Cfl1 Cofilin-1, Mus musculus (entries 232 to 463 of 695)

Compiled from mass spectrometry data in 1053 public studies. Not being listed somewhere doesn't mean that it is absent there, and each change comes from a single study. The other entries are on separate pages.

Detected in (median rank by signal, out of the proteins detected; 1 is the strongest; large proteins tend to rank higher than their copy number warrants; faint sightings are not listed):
- olfactory bulb; #100 of 3600 (3 studies, 11 to 180)
- glomerular endothelial cells; #100 of 4000 (1 study)
- brain endothelial cells; #94 of 3100 (7 studies, 14 to 160)
- tail tendon; #83 of 2300 (1 study)
- medial forebrain bundle; #67 of 1500 (1 study)
- cortical astrocytes; #110 of 3900 (2 studies, 74 to 140)
- B16-F10 cells; #150 of 7400 (1 study)
- ventral tegmental area; #100 of 3200 (1 study)
- subcutaneous adipose tissue; #140 of 6200 (2 studies, 130 to 150)
- MIN6 cells; #130 of 5600 (2 studies, 87 to 180)
- nucleus accumbens; #74 of 1700 (4 studies, 44 to 130)
- subcutaneous white adipose tissue; #140 of 5900 (2 studies, 96 to 180)
- skin; #94 of 2600 (4 studies, 78 to 120)
- cortical projection neurons; #71 of 1400 (1 study)
- lineage-negative bone marrow cells; #120 of 4000 (1 study)
- superior mesenteric artery; #98 of 2400 (1 study)
- CGR8 cells; #160 of 6000 (1 study)
- KPK cells; #120 of 3700 (1 study)
- small intestine; #150 of 5200 (3 studies, 130 to 310)
- abscess interface (Mus musculus with Staphylococcus aureus); #97 of 2200 (1 study)
- spermatogonia; #160 of 5900 (2 studies, 73 to 250)
- circle of Willis; #130 of 4000 (1 study)
- sciatic nerve; #160 of 5500 (4 studies, 36 to 170)
- BMA3.1A7 cells; #160 of 5500 (1 study)
- adipose tissue; #180 of 6500 (1 study)
- large intestine; #190 of 7300 (1 study)
- retina; #120 of 3000 (16 studies, middle half 110 to 320)
- prostate; #130 of 3100 (2 studies, 120 to 130)
- submandibular gland; #140 of 3900 (1 study)
- peritoneal mast cells; #160 of 4700 (1 study)
- dorsal root ganglion; #190 of 6600 (2 studies)
- ear dermis; #100 of 2000 (1 study)
- pulmonary artery smooth muscle cells; #110 of 2200 (1 study)
- inhibitory forebrain neurons; #150 of 3800 (1 study)
- colon tuft cells; #70 of 830 (1 study)
- pancreatic beta cells; #130 of 2700 (2 studies, 60 to 200)
- middle cerebral artery; #81 of 1100 (1 study)
- proximal colon; #190 of 5900 (1 study)
- gonadal adipose tissue; #200 of 6400 (1 study)
- colon secretory progenitor cells; #86 of 1100 (1 study)
- intestinal epithelial cells; #220 of 7300 (1 study)
- thoracic aorta; #170 of 4400 (2 studies, 90 to 260)
- MH22a cells; #210 of 6300 (1 study)
- colon absorptive progenitor cells; #110 of 1600 (1 study)
- distal colon; #210 of 6000 (1 study)
- colon epithelial cells; #190 of 4700 (5 studies, 21 to 430)
- hepatocellular carcinoma tumor; #92 of 1100 (1 study)
- right atrium; #210 of 5500 (2 studies, 130 to 280)
- aorta; #150 of 2800 (6 studies, 62 to 240)
- Th2 cells; #240 of 7200 (2 studies, 190 to 290)
- back skin dermis; #120 of 1900 (1 study)
- ileum; #120 of 1600 (3 studies, 98 to 160)
- lens; #170 of 3100 (2 studies, 160 to 170)
- lung endothelial cells; #93 of 900 (1 study)
- left atrium; #230 of 5300 (2 studies, 160 to 300)
- ileum (Mus musculus with Schistosoma mansoni); #100 of 1100 (1 study)
- colon enterocytes; #120 of 1500 (1 study)
- TtT/GF cells; #140 of 2000 (1 study)
- embryonic heart ventricle; #72 of 500 (1 study)
- myeloid-derived suppressor cells; #62 of 340 (1 study)
- saliva; #180 of 2700 (1 study)
- MEF cells; #280 of 5100 (1 study)
- kidney (Mus musculus with Mouse kidney parvovirus); #190 of 2100 (1 study)
- amniotic fluid; #95 of 530 (1 study)
- aortic root; #210 of 2400 (1 study)
- hepatocytes; #300 of 4900 (4 studies, 260 to 620)
- kidney; #290 of 4600 (29 studies, middle half 230 to 480)
- N9 microglia; #340 of 6300 (1 study)
- synovial fluid; #200 of 2000 (1 study)
- pancreas; #310 of 4800 (4 studies, 210 to 1100)
- bone marrow myeloid cells; #77 of 300 (1 study)
- EpH4 cells; #190 of 1800 (1 study)
- skeletal muscle endothelial cells; #130 of 810 (1 study)
- jejunum; #310 of 4500 (4 studies, 42 to 550)
- small intestine epithelium; #310 of 4200 (2 studies, 240 to 370)
- right ventricle; #350 of 4800 (4 studies, 210 to 470)
- bronchoalveolar lavage fluid; #160 of 1100 (3 studies, 110 to 280)
- pancreatic ductal adenocarcinoma xenograft (Homo sapiens with Mus musculus); #270 of 2800 (1 study)
- flexor digitorum brevis muscle; #210 of 1700 (1 study)
- reticulocytes; #240 of 2000 (1 study)
- kidney glomerulus; #490 of 8800 (1 study)
- kidney cortex; #220 of 1700 (2 studies, 170 to 270)
- liver; #350 of 4300 (94 studies, middle half 240 to 530)
- nucleus pulposus; #350 of 4300 (1 study)
- aortic arch; #220 of 1700 (3 studies, 140 to 250)
- hippocampal graft (Homo sapiens with Mus musculus); #500 of 7600 (1 study)
- left ventricle; #390 of 4600 (7 studies, 160 to 710)
- podocytes; #420 of 5500 (2 studies, 150 to 700)
- periodontal ligament; #130 of 500 (1 study)
- cardiac endothelial cells; #280 of 2100 (1 study)
- rod photoreceptors; #200 of 1100 (1 study)
- skeletal muscle; #330 of 3000 (16 studies, middle half 160 to 440)
- heart; #360 of 3400 (36 studies, middle half 250 to 470)
- alveolar type 2 cells; #380 of 3700 (1 study)
- trachea; #230 of 1300 (1 study)
- brown adipose tissue; #350 of 3000 (10 studies, middle half 310 to 430)
- dorsal root ganglion macrophages; #290 of 1900 (1 study)
- diaphragm; #530 of 6100 (1 study)
- humerus; #110 of 240 (1 study)
- gonadal white adipose tissue; #230 of 1000 (1 study)
- heart left ventricle; #360 of 2500 (8 studies, middle half 250 to 740)
- tendon; #350 of 2300 (3 studies, 130 to 860)
- intestinal crypts; #460 of 3800 (2 studies, 190 to 720)
- heart endothelial cells; #220 of 820 (1 study)
- soleus muscle; #400 of 2700 (7 studies, 290 to 2600)
- sperm; #500 of 4200 (3 studies, 490 to 560)
- lens fiber cells; #370 of 2300 (1 study)
- cone photoreceptors; #260 of 1100 (1 study)
- cortical thymic epithelial cells; #420 of 2900 (1 study)
- blood plasma; #230 of 840 (9 studies, middle half 210 to 350)
- NSC-34 cells; #640 of 6300 (1 study)
- KP-1 cells; #490 of 3600 (1 study)
- heart infarct border zone; #450 of 2900 (1 study)
- seminal vesicle; #200 of 560 (1 study)
- dendritic cells; #200 of 560 (1 study)
- cerebral microvessels; #420 of 2300 (1 study)
- cerebrospinal fluid; #290 of 1100 (7 studies, 240 to 580)
- brain interstitial fluid; #200 of 510 (1 study)
- intestinal villus; #300 of 1000 (1 study)
- extensor digitorum longus muscle; #570 of 3400 (2 studies, 350 to 790)
- urine; #250 of 620 (4 studies, 190 to 270)
- muscle; #470 of 2200 (2 studies, 350 to 590)
- ascites; #390 of 1500 (2 studies, 320 to 450)
- carotid artery; #180 of 300 (1 study)
- cecal submucosal edema; #500 of 2100 (1 study)
- intestinal smooth muscle; #350 of 960 (1 study)
- tear fluid; #410 of 1300 (2 studies, 360 to 470)
- gastric epithelial cells; #750 of 4400 (1 study)
- colon epithelium (Mus musculus with Citrobacter rodentium); #920 of 6300 (1 study)
- J774A.1 cells (Mus musculus with Mycobacterium smegmatis); #230 of 390 (1 study)
- colon (Mus musculus with Citrobacter rodentium); #840 of 4700 (1 study)
- rectus femoris muscle; #630 of 2700 (1 study)
- muscle-tendon junction; #720 of 3400 (1 study)
- cardiomyocytes; #530 of 1800 (3 studies, 330 to 540)
- skeletal muscle fibers; #520 of 1700 (2 studies, 400 to 630)
- intestinal crypt (Paneth cell-enriched); #430 of 1000 (1 study)
- triceps brachii muscle; #610 of 2000 (1 study)
- quadriceps muscle; #830 of 3100 (3 studies, 820 to 1000)
- cornea; #480 of 1000 (2 studies, 350 to 610)
- tibialis anterior muscle; #700 of 1900 (4 studies, 210 to 990)
- kidney tubules; #1300 of 6100 (2 studies, 1000 to 1700)
- gastrocnemius muscle; #920 of 2700 (5 studies, 150 to 1400)
- type II pneumocytes; #740 of 1600 (1 study)
- lacrimal gland; #730 of 1500 (1 study)
- cecal contents (microbial community with Mus musculus); #960 of 1800 (1 study)
- mammary xenograft tumor (Homo sapiens with Mus musculus); #4100 of 8100 (1 study)

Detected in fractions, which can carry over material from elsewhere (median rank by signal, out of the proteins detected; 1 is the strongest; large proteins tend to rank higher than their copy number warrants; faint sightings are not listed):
- T-cell blasts, T-cell immunological synaptosomes; #4 of 3300 (1 study)
- cortical neuron soma, soma; #6 of 5800 (1 study)
- brain microvessels, microvascular fragments; #13 of 9100 (1 study)
- E0771 LM2 cells, plasma membrane; #8 of 3300 (1 study)
- bone marrow, cytoplasm; #14 of 7300 (1 study)
- induced regulatory T cells, cell surface; #9 of 2400 (1 study)
- cortical neuron neurites, neurites; #13 of 4500 (1 study)
- T-cell blasts, exosomes; #11 of 3100 (1 study)
- embryonic fibroblasts, culture medium; #12 of 2300 (2 studies, 8 to 17)
- cortical cultures, culture medium (Mus musculus with Human alphaherpesvirus 1); #14 of 2600 (1 study)
- iKras PDAC cells, OOPS organic phase; #15 of 2600 (1 study)
- cerebral cortex, cytosol; #28 of 8200 (1 study)
- cytotoxic T cells, culture medium; #10 of 1000 (1 study)
- hippocampus, cytosol; #29 of 7800 (1 study)
- frontal cortex, synaptosomes; #18 of 3000 (1 study)
- MH-S cells, extracellular vesicles; #22 of 4300 (1 study)
- embryonic stem cells, cytosol; #23 of 3300 (1 study)
- RAW264.7 cells, extracellular vesicles; #13 of 930 (1 study)
- brain and spinal cord, myelin; #30 of 4400 (1 study)
- bone marrow, membranes; #42 of 8500 (1 study)
- bone marrow-derived macrophages, culture medium; #19 of 1200 (1 study)
- stem cells, chromatin; #38 of 4300 (1 study)
- cortical cultures, culture medium; #29 of 2500 (1 study)
- mesothelial cells, cytosol; #39 of 4200 (1 study)
- T cells, extracellular vesicles; #15 of 620 (1 study)
- Neuro-2a cells, soluble fraction; #23 of 1300 (1 study)
- hippocampus, soluble fraction; #26 of 1500 (1 study)
- embryonic fibroblasts, cytoplasm; #31 of 2000 (1 study)
- astrocytes, culture medium; #42 of 3400 (1 study)
- cerebral cortex, synaptosomes; #50 of 4800 (3 studies, 4 to 360)
- MC38 cells, culture medium; #31 of 1800 (1 study)
- cytotoxic T cells, extracellular vesicles; #26 of 1100 (2 studies, 21 to 32)
- HCA1 hepatocellular carcinoma cells, extracellular vesicles; #20 of 560 (1 study)
- RAW264.7 cells, exosomes; #24 of 790 (1 study)
- cultured cancer cell lines, extracellular vesicles; #33 of 1400 (1 study)
- gonadal white adipocytes, culture medium; #74 of 6900 (1 study)
- 3T3-J2 fibroblasts, culture medium; #30 of 1100 (1 study)
- pancreatic cancer cell lines, culture medium; #26 of 650 (1 study)
- 4T1 cells, small extracellular vesicles; #60 of 3300 (2 studies, 51 to 68)
- cortical neurons, axons; #37 of 1100 (1 study)
- primary myoblasts, cytoplasm; #68 of 3800 (1 study)
- embryonic stem cells, nucleus; #74 of 4200 (3 studies, 53 to 120)
- MIN6 cells, culture medium; #39 of 1100 (1 study)
- C2C12 cells, cytoplasm; #99 of 6900 (1 study)
- brain endothelial cells, extracellular vesicles; #85 of 4900 (1 study)
- dental epithelium, nucleus; #56 of 2000 (1 study)
- B16-F10 cells, extracellular vesicles; #48 of 1400 (2 studies, 37 to 58)
- bone marrow c-Kit+ cells, culture medium; #41 of 1000 (1 study)
- cerebral cortex, synaptic fraction; #53 of 1700 (1 study)
- mast cells, secretome; #24 of 340 (1 study)
- striatum, extracellular vesicles; #37 of 790 (1 study)
- embryonic fibroblasts, membranes; #80 of 3700 (1 study)
- B16-F1R2 cells, extracellular vesicles; #52 of 1500 (1 study)
- hippocampus, synaptosomes; #84 of 3900 (6 studies, 24 to 310)
- hippocampus, P2 membrane fraction; #72 of 2900 (1 study)
- bone marrow-derived dendritic cells, phagosomes; #64 of 2300 (1 study)
- inferior colliculus, synaptosome-enriched P2 fraction; #93 of 4700 (1 study)
- brain endothelial cells, culture medium; #61 of 2000 (1 study)
- 4T1 cells, extracellular vesicles; #46 of 1100 (1 study)
- lung, nuclear extract; #120 of 7400 (1 study)
- pancreatic cancer cells, culture medium; #75 of 2800 (1 study)
- hepatocytes, culture medium; #53 of 1400 (1 study)
- hepatic stellate cells, cytosol; #81 of 3100 (1 study)
- bone marrow neutrophils, neutrophil extracellular traps; #99 of 4600 (1 study)
- striatum, synaptosomes; #130 of 7800 (1 study)
- small intestinal epithelial cells, cytosol; #100 of 4900 (1 study)
- brain, synaptic vesicles; #83 of 3100 (1 study)
- cortical neurons, membranes; #69 of 1900 (1 study)
- lung, insoluble fraction; #70 of 2000 (1 study)
- lung, soluble fraction; #70 of 1900 (1 study)
- cerebellar neurons, axons; #55 of 1100 (1 study)
- RAW264.7 cells, phagosomes; #88 of 2800 (1 study)
- 9091 pancreatic cancer cells, culture medium; #88 of 2700 (1 study)
- K7M2 cells, extracellular vesicles; #45 of 700 (1 study)
- sciatic nerve, myelin; #54 of 1000 (1 study)
- mast cell intracellular traps, secretome; #36 of 440 (1 study)
- Tm1 cells, culture medium; #54 of 940 (1 study)
- mouse embryonic fibroblasts, extracellular vesicles; #36 of 380 (1 study)
- bone marrow-derived macrophages, extracellular vesicles; #54 of 830 (1 study)
- brain, amyloid plaques; #47 of 610 (1 study)
- bone marrow neutrophils, neutrophil extracellular traps (Mus musculus with SFTS virus); #120 of 4200 (1 study)
- C2C12 cells, nucleus; #150 of 5800 (1 study)
- Melan-a cells, culture medium; #57 of 850 (1 study)
- 4T1 cells, microvesicles; #42 of 460 (1 study)
- brain, extracellular vesicles; #72 of 1300 (5 studies, 47 to 200)
- dermal microvascular endothelial cells, extracellular vesicles; #120 of 3300 (1 study)